DCX-reporter-bright versus DCX-reporter-negative cells from human cerebral organoids, time point 1

Human cerebral organoids expressing a yellow fluorescent reporter for doublecortin (DCX), a marker of immature neurons, were dissociated and sorted by reporter intensity at the first of three sampling times. Cells with the brightest reporter signal were compared with reporter-negative cells by label-free proteomics. The comparison contrasts committed young neurons with the precursor and non-neuronal cells of the same organoids.

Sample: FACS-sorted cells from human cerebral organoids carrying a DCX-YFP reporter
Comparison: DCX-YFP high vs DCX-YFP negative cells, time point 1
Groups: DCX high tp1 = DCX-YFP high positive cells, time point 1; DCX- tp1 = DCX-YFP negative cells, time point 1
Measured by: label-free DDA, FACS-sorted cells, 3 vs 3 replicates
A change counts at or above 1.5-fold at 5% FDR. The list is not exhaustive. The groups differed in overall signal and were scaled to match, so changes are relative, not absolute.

Of 1725 proteins compared, 76 were higher and 50 lower in “DCX high tp1” than in “DCX- tp1”.

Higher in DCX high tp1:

| Gene | Name | Fold change | Consistent replicates |
| --- | --- | --- | --- |
| INA | Alpha-internexin | 77× | 3/3 |
| SEPTIN3 | Neuronal-specific septin-3 | 34× | 3/3 |
| NEFM | Neurofilament medium polypeptide | 31× | 3/3 |
| ELAVL4 | ELAV-like protein 4 | 22× | 3/3 |
| NEFL | Neurofilament light polypeptide | 17× | 3/3 |
| NCAM1 | Neural cell adhesion molecule 1 | 16× | 3/3 |
| TAGLN3 | Transgelin-3 | 12× | 3/3 |
| RTN1 | Reticulon-1 | 9.9× | 3/3 |
| MAP2 | Microtubule-associated protein 2 | 8.2× | 3/3 |
| SNCG | Gamma-synuclein | 8.1× | 3/3 |
| KIF5C/KIF5A | Kinesin heavy chain isoform 5C | 7.4× | 3/3 |
| CRMP1 | Dihydropyrimidinase-related protein 1 | 6.8× | 3/3 |
| CRABP1 | Cellular retinoic acid-binding protein 1 | 6.6× | 3/3 |
| UBE2I | SUMO-conjugating enzyme UBC9 | 6.3× | 3/3 |
| TUBB3 | Tubulin beta-3 chain | 5.9× | 3/3 |
| RBFOX1/RBFOX2 | RNA binding protein fox-1 homolog 1 | 5.9× | 3/3 |
| TUBB4A | Tubulin beta-4A chain | 5.8× | 3/3 |
| CEP170 | Centrosomal protein of 170 kDa | 5.8× | 3/3 |
| GAP43 | Neuromodulin | 4.3× | 3/3 |
| TUBB2A | Tubulin beta-2A chain | 4.1× | 3/3 |
| DPYSL3 | Dihydropyrimidinase-related protein 3 | 4.1× | 3/3 |
| ATAT1 | Alpha-tubulin N-acetyltransferase 1 | 4.1× | 3/3 |
| NOVA2 | RNA-binding protein Nova-2 | 3.9× | 3/3 |
| IRGQ | Immunity-related GTPase family Q protein | 3.7× | 3/3 |
| EEF1A2 | Elongation factor 1-alpha 2 | 3.6× | 3/3 |
| ACTR1B | Beta-centractin | 3.6× | 3/3 |
| LARP1 | La-related protein 1 | 3.5× | 3/3 |
| DCLK1 | Serine/threonine-protein kinase DCLK1 | 3.4× | 3/3 |
| RBP1 | Retinol-binding protein 1 | 3.2× | 3/3 |
| DPYSL4 | Dihydropyrimidinase-related protein 4 | 3.1× | 3/3 |
| GDI1 | Rab GDP dissociation inhibitor alpha | 3.1× | 3/3 |
| NCALD | Neurocalcin-delta | 3× | 3/3 |
| SEPTIN6 | Septin-6 | 2.9× | 3/3 |
| DYNC1I2 | Cytoplasmic dynein 1 intermediate chain 2 | 2.9× | 3/3 |
| EPB41 | Protein 4.1 | 2.9× | 3/3 |
| ACOT7 | Cytosolic acyl coenzyme A thioester hydrolase | 2.7× | 3/3 |
| DYNC1H1 | Cytoplasmic dynein 1 heavy chain 1 | 2.7× | 3/3 |
| TMSB10 | Thymosin beta-10 | 2.6× | 3/3 |
| SH3BGRL3 | SH3 domain-binding glutamic acid-rich-like protein 3 | 2.6× | 3/3 |
| ATP6V1B2 | V-type proton ATPase subunit B, brain isoform | 2.6× | 3/3 |
| GNB1 | Guanine nucleotide-binding protein G(I)/G(S)/G(T) subunit beta-1 | 2.6× | 3/3 |
| CIRBP | Cold-inducible RNA-binding protein | 2.6× | 3/3 |
| ENO2 | Gamma-enolase | 2.6× | 3/3 |
| YWHAG | 14-3-3 protein gamma | 2.6× | 3/3 |
| RPS27A/UBC | Ubiquitin-ribosomal protein eS31 fusion protein | 2.3× | 3/3 |
| MAP1LC3B/MAP1LC3B2 | Microtubule-associated protein 1 light chain 3 beta | 2.3× | 3/3 |
| TUBB2B | Tubulin beta-2B chain | 2.2× | 3/3 |
| TUBA1A/TUBA3D/TUBA3C | Tubulin alpha-1A chain | 2.1× | 3/3 |
| PAFAH1B3 | Platelet-activating factor acetylhydrolase IB subunit alpha1 | 2.1× | 3/3 |
| DDAH2 | Putative hydrolase DDAH2 | 2× | 3/3 |
| UCHL1 | Ubiquitin carboxyl-terminal hydrolase isozyme L1 | 2× | 3/3 |
| AK1 | Adenylate kinase isoenzyme 1 | 2× | 3/3 |
| DPYSL2 | Dihydropyrimidinase-related protein 2 | 2× | 3/3 |
| SPTAN1 | Spectrin alpha chain, non-erythrocytic 1 | 1.9× | 3/3 |
| DCTN2 | Dynactin subunit 2 | 1.9× | 3/3 |
| SCRN1 | Secernin-1 | 1.9× | 3/3 |
| YWHAZ | 14-3-3 protein zeta/delta | 1.9× | 3/3 |
| JPT1 | Jupiter microtubule associated homolog 1 | 1.8× | 3/3 |
| GOT2 | Aspartate aminotransferase, mitochondrial | 1.8× | 3/3 |
| RAB2A | Ras-related protein Rab-2A | 1.8× | 3/3 |
| MYEF2 | Myelin expression factor 2 | 1.8× | 3/3 |
| PRDX1 | Peroxiredoxin-1 | 1.7× | 3/3 |
| ACO2 | Aconitate hydratase, mitochondrial | 1.7× | 3/3 |
| TUBB4B | Tubulin beta-4B chain | 1.7× | 3/3 |
| TPI1 | Triosephosphate isomerase | 1.7× | 3/3 |
| UBA1 | Ubiquitin-like modifier-activating enzyme 1 | 1.6× | 3/3 |
| ATP5F1A | ATP synthase F(1) complex subunit alpha, mitochondrial | 1.6× | 3/3 |
| TMSB4X | Thymosin beta-4 | 1.6× | 3/3 |

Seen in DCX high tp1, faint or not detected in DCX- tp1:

| Gene name | Name | Replicates detected |
| --- | --- | --- |
| ELAVL3 | ELAV-like protein 3 | 3/3 |
| CNTN2 | Contactin-2 | 3/3 |
| PRPH | Peripherin | 3/3 |
| PGM2L1 | Glucose 1,6-bisphosphate synthase | 3/3 |
| EBF2/EBF1/EBF3 | Transcription factor COE2 | 3/3 |
| GLRX | Glutaredoxin-1 | 3/3 |
| RAB3A | Ras-related protein Rab-3A | 3/3 |
| L1CAM | Neural cell adhesion molecule L1 | 3/3 |

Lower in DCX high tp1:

| Gene | Name | Fold change | Consistent replicates |
| --- | --- | --- | --- |
| KRT8 | Keratin, type II cytoskeletal 8 | 48× | 2/2 |
| COL3A1 | Collagen alpha-1(III) chain | 10× | 3/3 |
| ESYT1 | Extended synaptotagmin-1 | 8.8× | 3/3 |
| MCM4 | DNA replication licensing factor MCM4 | 8.7× | 3/3 |
| MCM5 | DNA replication licensing factor MCM5 | 7.8× | 3/3 |
| TPBG | Trophoblast glycoprotein | 6.8× | 3/3 |
| NUP35 | Nucleoporin NUP35 | 6.7× | 2/2 |
| MAGED2 | Melanoma-associated antigen D2 | 6.3× | 2/2 |
| QKI | KH domain-containing RNA-binding protein QKI | 5.9× | 3/3 |
| RRM1 | Ribonucleoside-diphosphate reductase large subunit | 5.8× | 3/3 |
| PDS5A | Sister chromatid cohesion protein PDS5 homolog A | 5.5× | 3/3 |
| NHERF1 | Na(+)/H(+) exchange regulatory cofactor NHE-RF1 | 5.4× | 2/2 |
| AK4 | Adenylate kinase 4, mitochondrial | 5.3× | 3/3 |
| CAT | Catalase | 4.9× | 3/3 |
| NES | Nestin | 4.8× | 3/3 |
| CTNNA1 | Catenin alpha-1 | 4.5× | 3/3 |
| PLOD1 | Procollagen-lysine,2-oxoglutarate 5-dioxygenase 1 | 4.2× | 3/3 |
| MCM7 | DNA replication licensing factor MCM7 | 4.2× | 3/3 |
| CTSC | Dipeptidyl peptidase 1 | 4.1× | 3/3 |
| HAT1 | Histone acetyltransferase type B catalytic subunit | 4.1× | 3/3 |
| MCM6 | DNA replication licensing factor MCM6 | 3.9× | 3/3 |
| MOGS | Mannosyl-oligosaccharide glucosidase | 3.8× | 3/3 |
| P4HA1 | Prolyl 4-hydroxylase subunit alpha-1 | 3.8× | 3/3 |
| DDX21 | Nucleolar RNA helicase 2 | 3.7× | 3/3 |
| RRBP1 | Ribosome-binding protein 1 | 3.6× | 2/2 |
| POR | NADPH--cytochrome P450 reductase | 3.5× | 2/2 |
| AGPS | Alkyldihydroxyacetonephosphate synthase, peroxisomal | 3.3× | 3/3 |
| XPO5 | Exportin-5 | 2.8× | 3/3 |
| DUT | Deoxyuridine 5'-triphosphate nucleotidohydrolase, mitochondrial | 2.8× | 3/3 |
| MSH6 | DNA mismatch repair protein Msh6 | 2.7× | 3/3 |
| NAP1L1 | Nucleosome assembly protein 1-like 1 | 2.6× | 3/3 |
| TLN1 | Talin-1 | 2.6× | 3/3 |
| CDK6 | Cyclin-dependent kinase 6 | 2.6× | 3/3 |
| PCNA | Proliferating cell nuclear antigen | 2.6× | 3/3 |
| PSAT1 | Phosphoserine aminotransferase | 2.5× | 3/3 |
| GLRX3 | Glutaredoxin-3 | 2.5× | 3/3 |
| PEA15 | Astrocytic phosphoprotein PEA-15 | 2.3× | 3/3 |
| RPA1 | Replication protein A 70 kDa DNA-binding subunit | 2.1× | 3/3 |
| PRDX4 | Peroxiredoxin-4 | 2× | 3/3 |
| MYH9 | Myosin-9 | 1.8× | 3/3 |
| PHGDH | D-3-phosphoglycerate dehydrogenase | 1.8× | 3/3 |
| NASP | Nuclear autoantigenic sperm protein | 1.7× | 3/3 |
| SUPT16H | FACT complex subunit SPT16 | 1.7× | 3/3 |

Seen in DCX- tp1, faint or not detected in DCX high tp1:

| Symbol | Protein name | Replicates detected |
| --- | --- | --- |
| TYMS | Thymidylate synthase | 3/3 |
| ECI2 | Enoyl-CoA delta isomerase 2 | 3/3 |
| TOP2A | DNA topoisomerase 2-alpha | 3/3 |
| UHRF1 | E3 ubiquitin-protein ligase UHRF1 | 3/3 |
| PGP | Glycerol-3-phosphate phosphatase | 3/3 |
| CDH2/CDH4 | Cadherin-2 | 3/3 |
| PTK7 | Inactive tyrosine-protein kinase 7 | 3/3 |

Neuronal cytoskeletal and RNA-binding proteins rise strongly in the bright fraction, including alpha-internexin, neurofilaments NEFM and NEFL, ELAVL4, NCAM1 and beta-III tubulin. The negative fraction holds the DNA replication machinery (MCM4–7, PCNA, thymidylate synthase, topoisomerase 2-alpha), consistent with dividing precursors. Keratin 8 and collagen III are much higher in the negative fraction, so part of that side reflects epithelial and mesenchymal cells that organoids can contain.